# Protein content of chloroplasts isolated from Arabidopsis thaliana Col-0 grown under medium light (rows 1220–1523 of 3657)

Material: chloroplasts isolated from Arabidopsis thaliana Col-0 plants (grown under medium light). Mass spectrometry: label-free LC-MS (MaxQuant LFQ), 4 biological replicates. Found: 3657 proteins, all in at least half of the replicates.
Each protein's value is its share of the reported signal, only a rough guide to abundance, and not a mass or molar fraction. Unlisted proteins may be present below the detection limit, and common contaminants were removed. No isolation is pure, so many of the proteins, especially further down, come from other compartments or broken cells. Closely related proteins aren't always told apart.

| rank | id | name | abundance (ppm) | known location |
| --- | --- | --- | --- | --- |
| 1220 | GER3 | Germin-like protein subfamily 3 member 3 | 99 | secreted and extracellular space |
| 1221 | atpH | ATP synthase subunit c, chloroplastic | 99 | plastid and chloroplast |
| 1222 | neoAT2G35660.11 |  | 99 |  |
| 1223 | SCPL49 | Serine carboxypeptidase-like 49 | 99 | secreted |
| 1224 | AT5G40450 | Regulator of bulb biogenesis1 | 99 |  |
| 1225 | AT4G10000 | Thioredoxin family protein | 99 |  |
| 1226 | CB5-A | Cytochrome b5 isoform A | 99 | plastid and chloroplast |
| 1227 | RPS13B | Small ribosomal subunit protein uS15y | 98 |  |
| 1228 | At1g31850 | Probable methyltransferase PMT20 | 98 | Golgi |
| 1229 | ECR | Very-long-chain enoyl-CoA reductase | 98 | endoplasmic reticulum |
| 1230 | UGP2 | UTP--glucose-1-phosphate uridylyltransferase 2 | 98 | cytoplasm |
| 1231 | AT4G21460 | Ribosomal protein S24/S35 | 98 |  |
| 1232 | AT2G21385 | CONSERVED IN THE GREEN LINEAGE AND DIATOMS 11,biogenesis factors required for ATP synthase 3 | 98 |  |
| 1233 | LAP1 | Leucine aminopeptidase 1 | 98 | cytoplasm |
| 1234 | SGT1A | Protein SGT1 homolog A | 98 |  |
| 1235 | At2g35010 | Thioredoxin O1, mitochondrial | 98 | mitochondrion |
| 1236 | AAE3 | Oxalate--CoA ligase | 97 | cytoplasm |
| 1237 | CLB | Calcium-dependent lipid-binding protein | 97 | nucleus |
| 1238 | AP1M2 | AP-1 complex subunit mu-2 | 97 | Golgi and early endosome membrane |
| 1239 | PTAC2 | Pentatricopeptide repeat-containing protein At1g74850, chloroplastic | 97 | plastid and chloroplast |
| 1240 | B''BETA/B''GAMMA | Serine/threonine protein phosphatase 2A regulatory subunit B''beta | 97 |  |
| 1241 | SYP22 | Syntaxin-22 | 97 | prevacuolar compartment membrane and vacuole |
| 1242 | CSE | Caffeoylshikimate esterase | 97 | cell membrane |
| 1243 | HMA1 | Probable cadmium/zinc-transporting ATPase HMA1, chloroplastic | 96 | plastid and chloroplast |
| 1244 | CAND1 | Cullin-associated NEDD8-dissociated protein 1 | 96 |  |
| 1245 | AATP2 | ADP,ATP carrier protein 2, chloroplastic | 96 | plastid and chloroplast |
| 1246 | TIC20-II | Protein TIC 20-II, chloroplastic | 96 | plastid and chloroplast |
| 1247 | PBE1/PBE2 | Proteasome subunit beta type-5-A | 96 | cytoplasm and nucleus |
| 1248 | At5g46580 | Pentatricopeptide repeat-containing protein At5g46580, chloroplastic | 96 | plastid and chloroplast |
| 1249 | AT3G43540 | initiation factor 4F subunit (DUF1350) | 96 |  |
| 1250 | PNP1 | Polyribonucleotide nucleotidyltransferase 1, chloroplastic | 96 | plastid and chloroplast |
| 1251 | MRS2-11 | Magnesium transporter MRS2-11, chloroplastic | 96 | plastid and chloroplast |
| 1252 | RPL27B | Large ribosomal subunit protein eL27y | 95 |  |
| 1253 | At5g03900 | Uncharacterized protein At5g03900, chloroplastic | 95 | plastid and chloroplast |
| 1254 | RACK1A | Small ribosomal subunit protein RACK1z | 95 | cytoplasm and nucleus |
| 1255 | OEP80 | Outer envelope protein 80, chloroplastic | 94 | plastid and chloroplast |
| 1256 | PGDH2 | D-3-phosphoglycerate dehydrogenase 2, chloroplastic | 94 | plastid and chloroplast |
| 1257 | At2g37660 | Uncharacterized protein At2g37660, chloroplastic | 94 | plastid and chloroplast |
| 1258 | At2g25430 | Putative clathrin assembly protein At2g25430 | 94 | membrane and clathrin-coated pit |
| 1259 | OOP | Organellar oligopeptidase A, chloroplastic/mitochondrial | 94 | mitochondrion and plastid |
| 1260 | TIF3H1 | Eukaryotic translation initiation factor 3 subunit H | 94 | cytoplasm |
| 1261 | At4g33500 | Probable protein phosphatase 2C 62 | 94 |  |
| 1262 | ARC6 | Protein ACCUMULATION AND REPLICATION OF CHLOROPLASTS 6, chloroplastic | 93 | plastid and chloroplast |
| 1263 | HCAR | 7-hydroxymethyl chlorophyll a reductase, chloroplastic | 93 | plastid and chloroplast |
| 1264 | At3g60415 | phosphoglycerate mutase family protein | 93 |  |
| 1265 | rpoC2 | DNA-directed RNA polymerase subunit beta'' | 93 | plastid and chloroplast |
| 1266 | WCRKC1 | Thioredoxin-like 3-1, chloroplastic | 93 | plastid and chloroplast |
| 1267 | PLC2 | Phosphoinositide phospholipase C 2 | 93 | cell membrane |
| 1268 | COG0212 | 5-formyltetrahydrofolate cyclo-ligase-like protein COG0212 | 93 | plastid and chloroplast |
| 1269 | SSL7 | Protein STRICTOSIDINE SYNTHASE-LIKE 7 | 93 | vacuole |
| 1270 | WHY3 | Single-stranded DNA-binding protein WHY3, chloroplastic | 93 | plastid and chloroplast |
| 1271 | OEP21B | Outer envelope pore protein 21B, chloroplastic | 92 | plastid and etioplast membrane |
| 1272 | CCT3 | T-complex protein 1 subunit gamma | 92 | cytoplasm |
| 1273 | At5g46070 | Guanylate-binding family protein | 92 |  |
| 1274 | DRG3 | Developmentally-regulated G-protein 3 | 92 |  |
| 1275 | EIF4A3 | Eukaryotic initiation factor 4A-III homolog | 91 | nucleus and nucleoplasm |
| 1276 | At1g72170 | MICOS complex subunit%2C putative (DUF543) | 91 |  |
| 1277 | PTAC14 | Protein PLASTID TRANSCRIPTIONALLY ACTIVE 14 | 91 | plastid and chloroplast |
| 1278 | neoAT3G22890.11 |  | 91 |  |
| 1279 | AHASS1 | Acetolactate synthase small subunit 1, chloroplastic | 91 | plastid and chloroplast |
| 1280 | TIM9 | Mitochondrial import inner membrane translocase subunit TIM9 | 91 | mitochondrion |
| 1281 | HISN1B | ATP phosphoribosyltransferase 2, chloroplastic | 91 | plastid and chloroplast |
| 1282 | RPN7 | 26S proteasome non-ATPase regulatory subunit 6 homolog | 91 |  |
| 1283 | At2g39960 | Signal peptidase complex subunit 2 | 90 | endoplasmic reticulum |
| 1284 | UBP6 | Ubiquitin carboxyl-terminal hydrolase 6 | 90 |  |
| 1285 | At1g71810 | Uncharacterized aarF domain-containing protein kinase At1g71810, chloroplastic | 90 | plastid and chloroplast |
| 1286 | AT1G63610 | Uncharacterized protein | 90 |  |
| 1287 | VDE1 | Violaxanthin de-epoxidase, chloroplastic | 90 | plastid and chloroplast |
| 1288 | GRXS17 | Monothiol glutaredoxin-S17 | 90 | cytoplasm |
| 1289 | AT3G23600 | alpha/beta-Hydrolases superfamily protein | 90 |  |
| 1290 | RER5 | Protein RETICULATA-RELATED 5, chloroplastic | 90 | plastid and chloroplast |
| 1291 | At2g44920 | Thylakoid lumenal 15 kDa protein 1, chloroplastic | 90 | plastid and chloroplast |
| 1292 | UCH2 | Ubiquitin carboxyl-terminal hydrolase 2 | 90 | nucleus and cytoplasm |
| 1293 | At1g06650 | 1-aminocyclopropane-1-carboxylate oxidase homolog 3 | 89 |  |
| 1294 | PRP19A | Pre-mRNA-processing factor 19 homolog 1 | 89 | nucleus |
| 1295 | HEMA1 | Glutamyl-tRNA reductase 1, chloroplastic | 89 | plastid and chloroplast |
| 1296 | RPL35B | Large ribosomal subunit protein uL29y | 89 |  |
| 1297 | RPS9B | Small ribosomal subunit protein uS4z | 89 |  |
| 1298 | AT3G08943 | ARM repeat superfamily protein | 89 |  |
| 1299 | RPN2A | 26S proteasome non-ATPase regulatory subunit 1 homolog A | 88 |  |
| 1300 | RABB1B | Ras-related protein RABB1b | 88 | cell membrane |
| 1301 | TIC56 | Protein TIC 56, chloroplastic | 88 | plastid and chloroplast |
| 1302 | AT5G49555 | FAD/NAD(P)-binding oxidoreductase family protein | 88 |  |
| 1303 | PDIL1-4 | Protein disulfide isomerase-like 1-4 | 88 | endoplasmic reticulum and Golgi |
| 1304 | AATP1 | ADP,ATP carrier protein 1, chloroplastic | 88 | plastid and chloroplast |
| 1305 | AT1G80480 | plastid transcriptionally active 17 | 88 |  |
| 1306 | At3g06530 | Uncharacterized protein At3g06530 | 87 | nucleus and nucleolus |
| 1307 | AT5G03460 | transmembrane protein | 87 |  |
| 1308 | ISU1 | Iron-sulfur cluster assembly protein 1 | 87 | mitochondrion and cytoplasm |
| 1309 | TWN2 | Valine--tRNA ligase, mitochondrial 1 | 87 | mitochondrion and cytoplasm |
| 1310 | COR15A | Protein COLD-REGULATED 15A, chloroplastic | 87 | plastid and chloroplast |
| 1311 | SPDSYN1 | Spermidine synthase 1 | 86 |  |
| 1312 | MOD1 | Enoyl-[acyl-carrier-protein] reductase [NADH], chloroplastic | 86 | plastid and chloroplast |
| 1313 | LSMT-L | [Fructose-bisphosphate aldolase]-lysine N-methyltransferase, chloroplastic | 86 | plastid and chloroplast |
| 1314 | SAT3 | Serine acetyltransferase 3, mitochondrial | 86 | mitochondrion |
| 1315 | AT4G18740 | Rho termination factor | 86 |  |
| 1316 | AT5G48220 | Aldolase-type TIM barrel family protein | 86 |  |
| 1317 | MIC10 | MICOS complex subunit MIC10 | 86 | mitochondrion |
| 1318 | MFL1 | Protein MITOFERRINLIKE 1, chloroplastic | 86 | plastid and chloroplast |
| 1319 | CYP28 | Peptidyl-prolyl cis-trans isomerase CYP28, chloroplastic | 86 | plastid and chloroplast |
| 1320 | MAP1A | Methionine aminopeptidase 1A | 85 | cytoplasm |
| 1321 | AT1G44835 | YbaK/aminoacyl-tRNA synthetase-associated domain-containing protein | 85 |  |
| 1322 | At5g44320 | Eukaryotic translation initiation factor 3 subunit 7 (eIF-3) | 85 |  |
| 1323 | NDB1 | External alternative NAD(P)H-ubiquinone oxidoreductase B1, mitochondrial | 85 | mitochondrion and peroxisome |
| 1324 | TIF3K1 | Eukaryotic translation initiation factor 3 subunit K | 85 | cytoplasm |
| 1325 | CAS1 | Cycloartenol synthase | 85 |  |
| 1326 | At2g20760 | Clathrin light chain 1 | 85 | cytoplasmic vesicle membrane and membrane |
| 1327 | FLAP1 | FLUCTUATING-LIGHT-ACCLIMATION protein 1, chloroplastic | 85 | plastid and chloroplast |
| 1328 | AT4G16450.2 | NADH-ubiquinone oxidoreductase | 85 |  |
| 1329 | RPS2C | Small ribosomal subunit protein uS5x | 85 |  |
| 1330 | AT1G01080 | RNA-binding (RRM/RBD/RNP motifs) family protein | 85 |  |
| 1331 | At1g52360 | Coatomer subunit beta'-2 | 85 | cytoplasm and Golgi |
| 1332 | GLX1 | Lactoylglutathione lyase GLX1 | 85 |  |
| 1333 | SHM4 | Serine hydroxymethyltransferase 4 | 84 | cytoplasm |
| 1334 | BASS4 | Probable sodium/metabolite cotransporter BASS4, chloroplastic | 84 | membrane and plastid |
| 1335 | SDP6 | Glycerol-3-phosphate dehydrogenase SDP6, mitochondrial | 84 | mitochondrion |
| 1336 | RPSaA | Small ribosomal subunit protein uS2z | 84 | cytoplasm |
| 1337 | COR15B | Protein COLD-REGULATED 15B, chloroplastic | 84 | plastid and chloroplast |
| 1338 | MSR1 | Protein MANNAN SYNTHESIS-RELATED 1 | 84 | Golgi |
| 1339 | AT1G20220.1 | Alba DNA/RNA-binding protein | 84 |  |
| 1340 | At4g34150 | Calcium-dependent lipid-binding (CaLB domain) family protein | 84 |  |
| 1341 | RTNLB5 | Reticulon-like protein B5 | 84 | endoplasmic reticulum |
| 1342 | DRP3B | Dynamin-related protein 3B | 84 | mitochondrion and peroxisome |
| 1343 | ABCF3 | ABC transporter F family member 3 | 84 |  |
| 1344 | At1g29670 | GDSL esterase/lipase At1g29670 | 84 | secreted |
| 1345 | AT5G35970 | P-loop containing nucleoside triphosphate hydrolases superfamily protein | 84 |  |
| 1346 | AT3G24190 | Protein kinase superfamily protein | 84 |  |
| 1347 | AT5G27560 | DUF1995 domain protein%2C putative (DUF1995) | 84 |  |
| 1348 | MFP2 | Peroxisomal fatty acid beta-oxidation multifunctional protein MFP2 | 84 | glyoxysome and peroxisome |
| 1349 | AVPL1/AVPL2 | Pyrophosphate-energized membrane proton pump 2 | 84 | Golgi |
| 1350 | KLCR1 | Protein KINESIN LIGHT CHAIN-RELATED 1 | 84 | cytoplasm and cytoskeleton |
| 1351 | MURE | UDP-N-acetylmuramoyl-L-alanyl-D-glutamate--2,6-diaminopimelate ligase MurE homolog, chloroplastic | 84 | plastid and chloroplast |
| 1352 | FLA9 | Fasciclin-like arabinogalactan protein 9 | 84 | cell membrane |
| 1353 | CCS | Copper chaperone for superoxide dismutase, chloroplastic/cytosolic | 83 | plastid and chloroplast |
| 1354 | SRK2A | Serine/threonine-protein kinase SRK2A | 83 |  |
| 1355 | ACO2 | Aconitate hydratase 2, mitochondrial | 83 | mitochondrion |
| 1356 | AT3G54760 | dentin sialophosphoprotein-like protein | 83 |  |
| 1357 | BGLU23 | Beta-glucosidase 23 | 83 | endoplasmic reticulum |
| 1358 | At3g12260 | NADH dehydrogenase [ubiquinone] 1 alpha subcomplex subunit 6 | 83 | mitochondrion |
| 1359 | PAP10 | Probable plastid-lipid-associated protein 10, chloroplastic | 83 | plastid and chloroplast |
| 1360 | FBA6 | Fructose-bisphosphate aldolase 6, cytosolic | 83 | cytoplasm and cytosol |
| 1361 | SKP1A | SKP1-like protein 1A | 83 | nucleus and cytoplasm |
| 1362 | At3g07680 | Transmembrane emp24 domain-containing protein p24beta2 | 83 | Golgi |
| 1363 | ACP4 | Acyl carrier protein 4, chloroplastic | 83 | plastid and chloroplast |
| 1364 | At4g35850 | Pentatricopeptide repeat-containing protein At4g35850, mitochondrial | 82 | mitochondrion |
| 1365 | rpoA | DNA-directed RNA polymerase subunit alpha | 82 | plastid and chloroplast |
| 1366 | TRN1 | Transportin-1 | 82 | cytoplasm and nucleus |
| 1367 | MSBP1 | Membrane steroid-binding protein 1 | 82 | cell membrane and endosome membrane |
| 1368 | rps4 | Small ribosomal subunit protein uS4c | 82 | plastid and chloroplast |
| 1369 | At5g19250 | Uncharacterized GPI-anchored protein At5g19250 | 82 | cell membrane |
| 1370 | RH11 | DEAD-box ATP-dependent RNA helicase 11 | 82 |  |
| 1371 | PATL3 | Patellin-3 | 82 | membrane and cytoplasm |
| 1372 | GLT1 | Glutamate synthase 1 [NADH], chloroplastic | 82 | plastid and chloroplast |
| 1373 | neoAT4G20760.21 | NAD(P)-binding Rossmann-fold superfamily protein | 82 |  |
| 1374 | KEA3 | K(+) efflux antiporter 3, chloroplastic | 82 | plastid and chloroplast |
| 1375 | MTHFR1 | Methylenetetrahydrofolate reductase (NADH) 1 | 82 |  |
| 1376 | AT3G59500 | Integral membrane HRF1 family protein | 81 |  |
| 1377 | RPT3 | 26S proteasome regulatory subunit 6B homolog | 81 | cytoplasm and nucleus |
| 1378 | neoAT4G29520.11 | nucleophosmin | 81 |  |
| 1379 | CYS6 | Cysteine proteinase inhibitor 6 | 81 | secreted |
| 1380 | PPC2 | Phosphoenolpyruvate carboxylase 2 | 81 | cytoplasm |
| 1381 | ACA1 | Calcium-transporting ATPase 1 | 81 | plastid and chloroplast |
| 1382 | GPX6 | Probable phospholipid hydroperoxide glutathione peroxidase 6, mitochondrial | 81 | mitochondrion |
| 1383 | UGGT | UDP-glucose:glycoprotein glucosyltransferase | 80 | endoplasmic reticulum |
| 1384 | ILA | Protein ILITYHIA | 80 |  |
| 1385 | At1g03900 | Uncharacterized protein At1g03900 | 80 |  |
| 1386 | RPL17 | Large ribosomal subunit protein bL17c | 80 | plastid and chloroplast |
| 1387 | AHA2 | ATPase 2, plasma membrane-type | 80 | cell membrane |
| 1388 | TIC100 | Protein TIC 100 | 80 | plastid and chloroplast |
| 1389 | LACS9 | Long chain acyl-CoA synthetase 9, chloroplastic | 80 | plastid and chloroplast |
| 1390 | PGRL1B | PGR5-like protein 1B, chloroplastic | 80 | plastid and chloroplast |
| 1391 | DEGP5 | Protease Do-like 5, chloroplastic | 80 | plastid and chloroplast |
| 1392 | SHM2 | Serine hydroxymethyltransferase 2, mitochondrial | 80 | mitochondrion |
| 1393 | TOM7-1 | Mitochondrial import receptor subunit TOM7-1 | 80 | mitochondrion |
| 1394 | AT1G44920 | transmembrane protein | 80 |  |
| 1395 | CLPF | Clp protease adapter protein ClpF, chloroplastic | 80 | plastid and chloroplast |
| 1396 | FIS1A | Mitochondrial fission 1 protein A | 80 | mitochondrion and peroxisome |
| 1397 | SAHH2 | Adenosylhomocysteinase 2 | 79 |  |
| 1398 | AT1G74640 | alpha/beta-Hydrolases superfamily protein | 79 |  |
| 1399 | At1g24360 | 3-oxoacyl-[acyl-carrier-protein] reductase, chloroplastic | 79 | plastid and chloroplast |
| 1400 | CYC1-2 | Cytochrome c1 2, heme protein, mitochondrial | 79 | mitochondrion |
| 1401 | IPMS1 | 2-isopropylmalate synthase 1, chloroplastic | 79 | plastid and chloroplast |
| 1402 | CBR2 | NADH-cytochrome b5 reductase-like protein | 79 | mitochondrion |
| 1403 | SSL5 | Protein STRICTOSIDINE SYNTHASE-LIKE 5 | 79 | vacuole |
| 1404 | OASA1 | Cysteine synthase 1 | 79 | cytoplasm |
| 1405 | TIM50 | Mitochondrial import inner membrane translocase subunit TIM50 | 79 | mitochondrion |
| 1406 | ERDJ2A | DnaJ protein ERDJ2A | 79 | endoplasmic reticulum |
| 1407 | At2g45070 | Protein transport protein Sec61 subunit beta | 78 | endoplasmic reticulum |
| 1408 | PLDALPHA1 | Phospholipase D alpha 1 | 78 | cytoplasm and cell membrane |
| 1409 | SKD1 | Protein SUPPRESSOR OF K(+) TRANSPORT GROWTH DEFECT 1 | 78 | cytoplasm and nucleus |
| 1410 | RPS27A/RPS27B | Small ribosomal subunit protein eS27z | 78 |  |
| 1411 | RH53 | DEAD-box ATP-dependent RNA helicase 53, mitochondrial | 78 | mitochondrion |
| 1412 | MOM1 | Helicase protein MOM1 | 78 | nucleus |
| 1413 | PDIL1-3 | Protein disulfide isomerase-like 1-3 | 78 | endoplasmic reticulum |
| 1414 | LUT2 | Lycopene epsilon cyclase, chloroplastic | 78 | plastid and chloroplast |
| 1415 | AT4G26550 | Got1/Sft2-like vescicle transport protein family | 78 |  |
| 1416 | EXA1 | Protein ESSENTIAL FOR POTEXVIRUS ACCUMULATION 1 | 78 | cytoplasm and cytosol |
| 1417 | AT3G62810 | complex 1 family protein / LVR family protein | 78 |  |
| 1418 | AT3G01060 | lysine-tRNA ligase | 78 |  |
| 1419 | AT5G65840 | Thioredoxin superfamily protein | 77 |  |
| 1420 | At5g62140 | ATP-dependent Clp protease ATP-binding subunit | 77 |  |
| 1421 | neoAT3G18890.11 |  | 77 |  |
| 1422 | ABCI6 | ABC transporter I family member 6, chloroplastic | 77 | plastid and chloroplast |
| 1423 | TNO1 | Trans-Golgi network-localized SYP41-interacting protein 1 | 77 | Golgi |
| 1424 | PEX11C | Peroxisomal membrane protein 11C | 77 | peroxisome |
| 1425 | HSP70-2/HSP70-18 | Heat shock 70 kDa protein 2 | 77 | cytoplasm and cytosol |
| 1426 | rpl32 | Large ribosomal subunit protein bL32c | 77 | plastid and chloroplast |
| 1427 | CPP1 | Protein CHAPERONE-LIKE PROTEIN OF POR1, chloroplastic | 77 | mitochondrion and plastid |
| 1428 | DCP5 | Protein decapping 5 | 77 | cytoplasm and p-body |
| 1429 | PTAC6 | PLASTID TRANSCRIPTIONALLY ACTIVE protein 6, chloroplastic | 77 | plastid and chloroplast |
| 1430 | ABC1K8 | Protein ACTIVITY OF BC1 COMPLEX KINASE 8, chloroplastic | 77 | plastid and chloroplast |
| 1431 | MGD1 | Monogalactosyldiacylglycerol synthase 1, chloroplastic | 77 | plastid and chloroplast |
| 1432 | RPL7A | Large ribosomal subunit protein uL30z | 77 |  |
| 1433 | ACT2/ACT8 | Actin-2 | 77 | cytoplasm and cytoskeleton |
| 1434 | STR11 | Rhodanese-like domain-containing protein 11, chloroplastic | 77 | plastid and chloroplast |
| 1435 | ACS | Acetyl-coenzyme A synthetase, chloroplastic/glyoxysomal | 77 | plastid and chloroplast |
| 1436 | At1g61730 | Probable transcription factor At1g61730 | 76 |  |
| 1437 | AT3G20820 | Leucine-rich repeat (LRR) family protein | 76 |  |
| 1438 | At1g51650 | ATP synthase subunit epsilon, mitochondrial | 76 | mitochondrion |
| 1439 | CYP98A3 | Cytochrome P450 98A3 | 76 | membrane |
| 1440 | AT1G21080 | DNAJ heat shock N-terminal domain-containing protein | 76 |  |
| 1441 | NUA | Nuclear-pore anchor | 76 | nucleus and nuclear pore complex |
| 1442 | TAF15B | Transcription initiation factor TFIID subunit 15b | 76 | nucleus |
| 1443 | VLN3 | Villin-3 | 76 | cytoplasm and cytoskeleton |
| 1444 | SPDSYN2 | Spermidine synthase 2 | 76 |  |
| 1445 | At3g52610 | GATA zinc finger protein | 76 |  |
| 1446 | SNX2A | Sorting nexin 2A | 76 | cytoplasm and endosome membrane |
| 1447 | FTSHI5 | Probable inactive ATP-dependent zinc metalloprotease FTSHI 5, chloroplastic | 75 | plastid and chloroplast |
| 1448 | AT2G29720.1 |  | 75 |  |
| 1449 | CCT6A | T-complex protein 1 subunit zeta 1 | 75 | cytoplasm |
| 1450 | At2g30930 | Expressed protein | 75 |  |
| 1451 | At5g25940 | early nodulin-like protein | 75 |  |
| 1452 | ITPK1 | Inositol-tetrakisphosphate 1-kinase 1 | 75 |  |
| 1453 | AT5G04830 | Nuclear transport factor 2 (NTF2) family protein | 75 |  |
| 1454 | AT1G72640 | NAD(P)-binding Rossmann-fold superfamily protein | 75 |  |
| 1455 | PNSB3 | Photosynthetic NDH subunit of subcomplex B 3, chloroplastic | 75 | plastid and chloroplast |
| 1456 | FTSZ2-1 | Cell division protein FtsZ homolog 2-1, chloroplastic | 75 | plastid and chloroplast |
| 1457 | 4CLL5 | Peroxisomal OPC-8:0-CoA ligase 1 | 74 | peroxisome |
| 1458 | CYP71B15 | Bifunctional dihydrocamalexate synthase/camalexin synthase | 74 | membrane |
| 1459 | SEC3A | Exocyst complex component SEC3A | 74 | cytoplasm and cytosol |
| 1460 | ANN2 | Annexin D2 | 74 | cytoplasm and cytosol |
| 1461 | rpoC1 | DNA-directed RNA polymerase subunit beta' | 74 | plastid and chloroplast |
| 1462 | AT5G24490 | 30S ribosomal protein | 74 |  |
| 1463 | ATO | Splicing factor SF3a60 homolog | 74 | nucleus |
| 1464 | ndhT | NAD(P)H-quinone oxidoreductase subunit T, chloroplastic | 74 | plastid and chloroplast |
| 1465 | TOM20-3 | Mitochondrial import receptor subunit TOM20-3 | 74 | mitochondrion |
| 1466 | GRF7 | 14-3-3-like protein GF14 nu | 74 | nucleus and cytoplasm |
| 1467 | BIG2 | Brefeldin A-inhibited guanine nucleotide-exchange protein 2 | 74 | cytoplasm and cytosol |
| 1468 | RPN12A | 26S proteasome non-ATPase regulatory subunit 8 homolog A | 74 |  |
| 1469 | RPN6 | 26S proteasome non-ATPase regulatory subunit 11 homolog | 74 |  |
| 1470 | At1g55890 | Small ribosomal subunit protein mS78 (rPPR3a) | 74 | mitochondrion |
| 1471 | FTSH9 | ATP-dependent zinc metalloprotease FTSH 9, chloroplastic | 74 | plastid and chloroplast |
| 1472 | PER34/PER38/PER37/… | Peroxidase 34 | 74 | secreted and vacuole |
| 1473 | GGR | Heterodimeric geranylgeranyl pyrophosphate synthase small subunit, chloroplastic | 74 | plastid and chloroplast |
| 1474 | ZDS1 | Zeta-carotene desaturase, chloroplastic/chromoplastic | 74 | plastid and chloroplast |
| 1475 | AT3G09210 | plastid transcriptionally active 13 | 74 |  |
| 1476 | RSZ22A/RSZ22/RSZ21 | Serine/arginine-rich splicing factor RSZ22A | 73 | nucleus |
| 1477 | BPA1 | Binding partner of ACD11 1 | 73 | cytoplasm and membrane |
| 1478 | PPOX2 | Protoporphyrinogen oxidase 2, chloroplastic/mitochondrial | 73 | plastid and chloroplast |
| 1479 | EMB86 | Alanine--tRNA ligase, chloroplastic/mitochondrial | 73 | plastid and chloroplast |
| 1480 | VTE4 | Tocopherol O-methyltransferase, chloroplastic | 73 | plastid and chloroplast |
| 1481 | At2g25970 | KH domain-containing protein | 73 |  |
| 1482 | PLGG1 | Plastidal glycolate/glycerate translocator 1, chloroplastic | 73 | plastid and chloroplast |
| 1483 | AT3G57890 | Tubulin binding cofactor C domain-containing protein | 73 |  |
| 1484 | GSTF9 | Glutathione S-transferase F9 | 73 | cytoplasm and cytosol |
| 1485 | HO1 | Heme oxygenase 1, chloroplastic | 73 | plastid and chloroplast |
| 1486 | RTNLB3 | Reticulon-like protein B3 | 73 | endoplasmic reticulum and vacuole |
| 1487 | ERDJ3B | DnaJ protein ERDJ3B | 73 | endoplasmic reticulum |
| 1488 | DDI1 | Protein DNA-DAMAGE INDUCIBLE 1 | 73 | cytoplasm and cytosol |
| 1489 | AT4G13220 | transmembrane protein | 73 |  |
| 1490 | At5g25040 | Probable folate-biopterin transporter 5 | 73 | membrane |
| 1491 | IAR1 | IAA-alanine resistance protein 1 | 73 | membrane |
| 1492 | RABA2C | Ras-related protein RABA2c | 72 | endosome membrane and Golgi |
| 1493 | PRP8A | Pre-mRNA-processing-splicing factor 8A | 72 | nucleus |
| 1494 | RPS11C | Small ribosomal subunit protein uS17x | 72 | cytoplasm |
| 1495 | SSL12 | Protein STRICTOSIDINE SYNTHASE-LIKE 12 | 72 | vacuole |
| 1496 | RPL13 | Large ribosomal subunit protein uL13c | 72 | plastid and chloroplast |
| 1497 | AT2G25310 | ER membrane protein complex subunit-like protein (DUF2012) | 72 |  |
| 1498 | At3g04600 | Tryptophan--tRNA ligase, cytoplasmic | 72 | cytoplasm and cytosol |
| 1499 | HIR4 | Hypersensitive-induced response protein 4 | 72 | cell membrane |
| 1500 | CLO/GFL | 110 kDa U5 small nuclear ribonucleoprotein component CLO | 72 | nucleus |
| 1501 | AT5G50640.1 | CBS/octicosapeptide/phox/Bemp1 domain protein | 72 |  |
| 1502 | At3g49470 | Nascent polypeptide-associated complex subunit alpha-like protein 2 | 72 |  |
| 1503 | At3g04760 | Pentatricopeptide repeat-containing protein At3g04760, chloroplastic | 72 | plastid and chloroplast |
| 1504 | UXT3 | UDP-xylose transporter 3 | 72 | Golgi |
| 1505 | At1g78830 | EP1-like glycoprotein 2 | 72 | secreted and cell wall |
| 1506 | At3g22845 | Transmembrane emp24 domain-containing protein p24beta3 | 72 | Golgi |
| 1507 | PPDK | Pyruvate, phosphate dikinase 1, chloroplastic | 71 | plastid and chloroplast |
| 1508 | ACA2 | Calcium-transporting ATPase 2, plasma membrane-type | 71 | endoplasmic reticulum |
| 1509 | GLDH | L-galactono-1,4-lactone dehydrogenase, mitochondrial | 71 | mitochondrion |
| 1510 | STT3A | Dolichyl-diphosphooligosaccharide--protein glycosyltransferase subunit STT3A | 71 | endoplasmic reticulum |
| 1511 | 4CLL7 | 4-coumarate--CoA ligase-like 7 | 71 | peroxisome |
| 1512 | At1g27530 | Ubiquitin-fold modifier-conjugating enzyme 1 | 71 |  |
| 1513 | At1g04190 | tetratricopeptide repeat 3 | 71 |  |
| 1514 | AT5G57460 | muniscin carboxy-terminal mu-like domain protein | 71 |  |
| 1515 | At4g24930 | Thylakoid lumenal 17.9 kDa protein, chloroplastic | 71 | plastid and chloroplast |
| 1516 | AT2G21530 | SMAD/FHA domain-containing protein | 71 |  |
| 1517 | PCS1 | Glutathione gamma-glutamylcysteinyltransferase 1 | 70 |  |
| 1518 | HLB1 | Protein HLB1 | 70 | cytoplasm and endomembrane system |
| 1519 | CSLE1 | Cellulose synthase-like protein E1 | 70 | Golgi |
| 1520 | ANTR1 | Sodium-dependent phosphate transport protein 1, chloroplastic | 70 | plastid and chloroplast |
| 1521 | At1g53645 | hydroxyproline-rich glycoprotein family protein | 70 |  |
| 1522 | WLIM1 | LIM domain-containing protein WLIM1 | 70 | cytoplasm and cytoskeleton |
| 1523 | WLIN2A/WLIM2B | LIM domain-containing protein WLIM2a | 70 | cytoplasm and cytoskeleton |